## Pseudomonas aeruginosa PA2789 Transmembrane protein

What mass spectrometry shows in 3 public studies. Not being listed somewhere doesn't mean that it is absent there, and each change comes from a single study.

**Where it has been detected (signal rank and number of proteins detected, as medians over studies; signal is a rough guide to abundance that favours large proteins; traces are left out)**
- cultured cells; #2000 of 4100 (1 study)
- cultured cells (Pseudomonas aeruginosa with Pseudomonas phage WCHPA-P1); #1900 of 3400 (1 study)

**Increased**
- carbenicillin (4 h) vs untreated 4 h control [Pseudomonas aeruginosa clinical isolate LESB58 grown in cation-adjusted Mueller-Hinton broth]: 3× (n=4)